## Proteins in human blood plasma from people with active tuberculosis, latent tuberculosis or no infection

Blood plasma was collected from people with active tuberculosis, people with latent infection by Mycobacterium tuberculosis, and healthy individuals. It was digested with a filter-aided protocol and analysed by label-free LC-MS/MS. Latent tuberculosis means the bacterium persists in the lungs but is held in check by the immune system without symptoms. Samples from all three groups are combined here to describe the plasma proteins detected overall.

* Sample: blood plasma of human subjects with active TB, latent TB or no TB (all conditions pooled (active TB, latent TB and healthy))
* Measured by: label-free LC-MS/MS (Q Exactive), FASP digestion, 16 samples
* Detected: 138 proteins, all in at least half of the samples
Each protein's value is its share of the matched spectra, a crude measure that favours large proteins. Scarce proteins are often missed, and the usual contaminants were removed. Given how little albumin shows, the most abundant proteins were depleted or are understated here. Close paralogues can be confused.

1. A2M Alpha-2-macroglobulin [P01023] — 180000 ppm
2. C3 Complement C3 [P01024] — 110000 ppm
3. APOA1 Apolipoprotein A-I [P02647] — 68000 ppm
4. IGHM Immunoglobulin heavy constant mu [P01871] — 62000 ppm
5. IGHA1 Immunoglobulin heavy constant alpha 1 [P01876] — 61000 ppm
6. P0DOX2 Immunoglobulin alpha-2 heavy chain — 38000 ppm
7. SERPINA1 Alpha-1-antitrypsin [P01009] — 36000 ppm
8. FGA Fibrinogen alpha chain [P02671] — 34000 ppm
9. ALB Albumin [P02768] — 28000 ppm
10. C4B Complement C4-B [P0C0L5] — 26000 ppm
11. FGB Fibrinogen beta chain [P02675] — 24000 ppm, seen in 12 of 16
12. P0DOX7 Immunoglobulin kappa light chain — 22000 ppm
13. APOB Apolipoprotein B-100 [P04114] — 17000 ppm
14. SERPINA3 Alpha-1-antichymotrypsin [P01011] — 16000 ppm
15. APOA2 Apolipoprotein A-II [P02652] — 16000 ppm
16. A1BG Alpha-1B-glycoprotein [P04217] — 14000 ppm
17. FGG Fibrinogen gamma chain [P02679] — 13000 ppm, seen in 12 of 16
18. P0DOX8 Immunoglobulin lambda-1 light chain — 13000 ppm
19. SERPING1 Plasma protease C1 inhibitor [P05155] — 12000 ppm
20. CFB Complement factor B [P00751] — 12000 ppm
21. CP Ceruloplasmin [P00450] — 12000 ppm
22. ITIH2 Inter-alpha-trypsin inhibitor heavy chain H2 [P19823] — 12000 ppm
23. KNG1 Kininogen-1 [P01042] — 10000 ppm
24. IGLC2 Immunoglobulin lambda constant 2 [P0DOY2] — 9800 ppm
25. CFH Complement factor H [P08603] — 9200 ppm
26. ITIH4 Inter-alpha-trypsin inhibitor heavy chain H4 [Q14624] — 8800 ppm
27. GC Vitamin D-binding protein [P02774] — 8600 ppm
28. C4BPA C4b-binding protein alpha chain [P04003] — 7200 ppm
29. VTN Vitronectin [P04004] — 6700 ppm
30. PLG Plasminogen [P00747] — 6200 ppm
31. LRG1 Leucine-rich alpha-2-glycoprotein [P02750] — 5900 ppm
32. APOA4 Apolipoprotein A-IV [P06727] — 5100 ppm
33. ITIH1 Inter-alpha-trypsin inhibitor heavy chain H1 [P19827] — 4700 ppm
34. JCHAIN Immunoglobulin J chain [P01591] — 4600 ppm
35. C9 Complement component C9 [P02748] — 4500 ppm
36. C5 Complement C5 [P01031] — 3900 ppm
37. FN1 Fibronectin [P02751] — 3300 ppm, seen in 15 of 16
38. APCS Serum amyloid P-component [P02743] — 3300 ppm
39. GSN Gelsolin [P06396] — 3200 ppm
40. SERPIND1 Heparin cofactor 2 [P05546] — 3100 ppm
41. APOC3 Apolipoprotein C-III [P02656] — 3000 ppm
42. SERPINF2 Alpha-2-antiplasmin [P08697] — 2800 ppm
43. P0DOX5 Immunoglobulin gamma-1 heavy chain — 2700 ppm
44. APOH Beta-2-glycoprotein 1 [P02749] — 2200 ppm
45. APOD Apolipoprotein D [P05090] — 2000 ppm
46. SAA4 Serum amyloid A-4 protein [P35542] — 1800 ppm
47. LUM Lumican [P51884] — 1800 ppm
48. SERPINC1 Antithrombin-III [P01008] — 1800 ppm
49. CPN2 Carboxypeptidase N subunit 2 [P22792] — 1700 ppm
50. APOE Apolipoprotein E [P02649] — 1500 ppm
51. AFM Afamin [P43652] — 1400 ppm
52. CLU Clusterin [P10909] — 1400 ppm
53. AMBP Protein AMBP [P02760] — 1400 ppm
54. SERPINA6 Corticosteroid-binding globulin [P08185] — 1400 ppm
55. AGT Angiotensinogen [P01019] — 1300 ppm
56. PON1 Serum paraoxonase/arylesterase 1 [P27169] — 1300 ppm
57. F2 Prothrombin [P00734] — 1200 ppm
58. C7 Complement component C7 [P10643] — 1100 ppm
59. C1R Complement C1r subcomponent [P00736] — 1000 ppm, seen in 14 of 16
60. KLKB1 Plasma kallikrein [P03952] — 1000 ppm
61. CFI Complement factor I [P05156] — 950 ppm, seen in 15 of 16
62. AZGP1 Zinc-alpha-2-glycoprotein [P25311] — 950 ppm
63. HBB Hemoglobin subunit beta [P68871] — 950 ppm, seen in 11 of 16
64. C6 Complement component C6 [P13671] — 840 ppm, seen in 15 of 16
65. AHSG Alpha-2-HS-glycoprotein [P02765] — 830 ppm, seen in 15 of 16
66. SERPINF1 Pigment epithelium-derived factor [P36955] — 800 ppm
67. HRG Histidine-rich glycoprotein [P04196] — 790 ppm
68. HBA1 Hemoglobin subunit alpha [P69905] — 790 ppm, seen in 10 of 16
69. CD5L CD5 antigen-like [O43866] — 770 ppm, seen in 15 of 16
70. PROS1 Vitamin K-dependent protein S [P07225] — 690 ppm, seen in 13 of 16
71. IGHV1-2 Immunoglobulin heavy variable 1-2 [P23083] — 640 ppm, seen in 14 of 16
72. LPA Apolipoprotein(a) [P08519] — 610 ppm
73. C1S Complement C1s subcomponent [P09871] — 580 ppm, seen in 14 of 16
74. C1QC Complement C1q subcomponent subunit C [P02747] — 530 ppm, seen in 13 of 16
75. PGLYRP2 N-acetylmuramoyl-L-alanine amidase [Q96PD5] — 530 ppm, seen in 13 of 16
76. ACTB Actin, cytoplasmic 1 [P60709] — 500 ppm, seen in 11 of 16
77. ITIH3 Inter-alpha-trypsin inhibitor heavy chain H3 [Q06033] — 500 ppm, seen in 13 of 16
78. C8G Complement component C8 gamma chain [P07360] — 460 ppm, seen in 15 of 16
79. C8A Complement component C8 alpha chain [P07357] — 430 ppm, seen in 14 of 16
80. IGHV4-34 Immunoglobulin heavy variable 4-34 [P06331] — 430 ppm, seen in 12 of 16
81. P0DOX3 Immunoglobulin delta heavy chain — 430 ppm, seen in 15 of 16
82. APOM Apolipoprotein M [O95445] — 410 ppm, seen in 14 of 16
83. RBP4 Retinol-binding protein 4 [P02753] — 410 ppm, seen in 15 of 16
84. C1QB Complement C1q subcomponent subunit B [P02746] — 410 ppm, seen in 13 of 16
85. PPBP Platelet basic protein [P02775] — 400 ppm, seen in 14 of 16
86. ARID2 AT-rich interactive domain-containing protein 2 [Q68CP9] — 370 ppm, seen in 15 of 16
87. CA1 Carbonic anhydrase 1 [P00915] — 360 ppm, seen in 13 of 16
88. APOC2 Apolipoprotein C-II [P02655] — 330 ppm, seen in 14 of 16
89. SERPINA4 Kallistatin [P29622] — 310 ppm, seen in 13 of 16
90. HP Haptoglobin [P00738] — 300 ppm, seen in 10 of 16
91. TF Serotransferrin [P02787] — 300 ppm, seen in 8 of 16
92. IGLV3-9 Immunoglobulin lambda variable 3-9 [A0A075B6K5] — 280 ppm, seen in 14 of 16
93. C2 Complement C2 [P06681] — 280 ppm, seen in 12 of 16
94. CRP C-reactive protein [P02741] — 270 ppm, seen in 10 of 16
95. DEFA1 Neutrophil defensin 1 [P59665] — 270 ppm, seen in 12 of 16
96. SELENOP Selenoprotein P [P49908] — 260 ppm, seen in 12 of 16
97. F12 Coagulation factor XII [P00748] — 260 ppm, seen in 11 of 16
98. IGHG2 Immunoglobulin heavy constant gamma 2 [P01859] — 250 ppm, seen in 9 of 16
99. PF4V1 Platelet factor 4 variant [P10720] — 250 ppm, seen in 13 of 16
100. IGHV5-51 Immunoglobulin heavy variable 5-51 [A0A0C4DH38] — 250 ppm, seen in 12 of 16
101. PZP Pregnancy zone protein [P20742] — 240 ppm, seen in 11 of 16
102. FCN3 Ficolin-3 [O75636] — 220 ppm, seen in 13 of 16
103. IGKV3D-15 Immunoglobulin kappa variable 3D-15 [A0A087WSY6] — 200 ppm, seen in 13 of 16
104. THBS1 Thrombospondin-1 [P07996] — 200 ppm, seen in 11 of 16
105. SAA1 Serum amyloid A-1 protein [P0DJI8] — 180 ppm, seen in 9 of 16
106. PSMA7 Proteasome subunit alpha type-7 [O14818] — 180 ppm, seen in 11 of 16
107. HABP2 Factor VII-activating protease [Q14520] — 180 ppm, seen in 14 of 16
108. CFP Properdin [P27918] — 170 ppm, seen in 11 of 16
109. IGKV3-20 Immunoglobulin kappa variable 3-20 [P01619] — 160 ppm, seen in 12 of 16
110. S100A8 Protein S100-A8 [P05109] — 160 ppm, seen in 9 of 16
111. IGHV1-69 Immunoglobulin heavy variable 1-69 [P01742] — 150 ppm, seen in 10 of 16
112. C8B Complement component C8 beta chain [P07358] — 140 ppm, seen in 10 of 16
113. IGFALS Insulin-like growth factor-binding protein complex acid labile subunit [P35858] — 140 ppm, seen in 8 of 16
114. F13B Coagulation factor XIII B chain [P05160] — 140 ppm, seen in 10 of 16
115. ORM1 Alpha-1-acid glycoprotein 1 [P02763] — 140 ppm, seen in 9 of 16
116. CPN1 Carboxypeptidase N catalytic chain [P15169] — 130 ppm, seen in 9 of 16
117. ATRN Attractin [O75882] — 130 ppm, seen in 8 of 16
118. IGHV3-15 Immunoglobulin heavy variable 3-15 [A0A0B4J1V0] — 130 ppm, seen in 10 of 16
119. F10 Coagulation factor X [P00742] — 130 ppm, seen in 9 of 16
120. IGLV7-43 Immunoglobulin lambda variable 7-43 [P04211] — 120 ppm, seen in 8 of 16
121. IGLV3-19 Immunoglobulin lambda variable 3-19 [P01714] — 120 ppm, seen in 12 of 16
122. IGLV3-10 Immunoglobulin lambda variable 3-10 [A0A075B6K4] — 110 ppm, seen in 12 of 16
123. IGKV4-1 Immunoglobulin kappa variable 4-1 [P06312] — 110 ppm, seen in 11 of 16
124. F11 Coagulation factor XI [P03951] — 95 ppm, seen in 8 of 16
125. IGKV2D-29 Immunoglobulin kappa variable 2D-29 [A0A075B6S2] — 95 ppm, seen in 10 of 16
126. CPB2 Carboxypeptidase B2 [Q96IY4] — 82 ppm, seen in 8 of 16
127. IGLV3-16 Immunoglobulin lambda variable 3-16 [A0A075B6K0] — 81 ppm, seen in 9 of 16
128. C4A Complement C4-A [P0C0L4] — 79 ppm, seen in 8 of 16
129. C1QA Complement C1q subcomponent subunit A [P02745] — 77 ppm, seen in 8 of 16
130. CFHR1 Complement factor H-related protein 1 [Q03591] — 74 ppm, seen in 9 of 16
131. SERPINA7 Thyroxine-binding globulin [P05543] — 70 ppm, seen in 10 of 16
132. APOF Apolipoprotein F [Q13790] — 69 ppm, seen in 8 of 16
133. H2AX Histone H2AX [P16104] — 67 ppm, seen in 8 of 16
134. H1-4 Histone H1.4 [P10412] — 57 ppm, seen in 9 of 16
135. CLEC3B Tetranectin [P05452] — 53 ppm, seen in 8 of 16
136. IGHV5-10-1 Immunoglobulin heavy variable 5-10-1 [A0A0J9YXX1] — 52 ppm, seen in 8 of 16
137. TTN Titin [Q8WZ42] — 44 ppm, seen in 8 of 16
138. SHBG Sex hormone-binding globulin [P04278] — 41 ppm, seen in 8 of 16

The list is led by classic circulating proteins: alpha-2-macroglobulin, complement C3 and C4, apolipoproteins A-I and A-II, fibrinogen chains, serpins and immunoglobulins. Albumin and the IgG1 heavy chain rank lower than is usual for whole plasma, which may reflect sample handling and should be kept in mind when comparing abundances. With only about 140 proteins identified, this covers mainly the high-abundance plasma proteome.